ilvD, Dihydroxy-acid dehydratase in Methanococcus maripaludis

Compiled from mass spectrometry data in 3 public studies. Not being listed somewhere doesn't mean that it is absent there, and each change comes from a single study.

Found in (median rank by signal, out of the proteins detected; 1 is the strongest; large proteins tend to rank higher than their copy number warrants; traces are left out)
cultured cells; rank 120 of 730 (3 studies, 120 to 230)
cultured cells (Methanococcus maripaludis with Desulfovibrio vulgaris); rank 370 of 3000 (1 study)

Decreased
HR2 coculture sample 300 vs ancestral coculture, in syntrophic coculture of Methanococcus maripaludis and Desulfovibrio vulgaris: 3.1× (n=5)
HR2 coculture sample 1000 vs ancestral coculture, in syntrophic coculture of Methanococcus maripaludis and Desulfovibrio vulgaris: 5.2× (n=5)